Bacillus subtilis fbp, Fructose-1,6-bisphosphatase class 3

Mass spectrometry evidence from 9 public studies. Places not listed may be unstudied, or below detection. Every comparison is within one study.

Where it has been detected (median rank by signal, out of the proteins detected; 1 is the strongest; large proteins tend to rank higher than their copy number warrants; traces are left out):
* spores  rank 450 of 1800 (1 study)
* spores and germinating cells  rank 650 of 1500 (1 study)
* pellicle biofilm  rank 850 of 2500 (1 study)
* cultured cells  rank 820 of 1700 (5 studies, 550 to 1200)

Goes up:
* Bacillus subtilis PY79 wild-type cells | 3% ethanol (60 min) vs untreated | 3.3× (n=3)
* Bacillus subtilis PY79 cells with clean deletion of rsbRA-rsbS and all other stressosome components | 3% ethanol (60 min) vs untreated, in stressosome deletion strain | 4× (n=3)
* Bacillus subtilis PY79 cells with stop codons in rsbRA and rsbS and deletion of other stressosome components | 3% ethanol (60 min) vs untreated, in rsbRA/rsbS stop-codon strain | 2.9× (n=3)

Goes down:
* pellicle biofilm of Bacillus subtilis NCIB 3610 | 20 h vs 8 h of biofilm growth | 1.7× (n=3)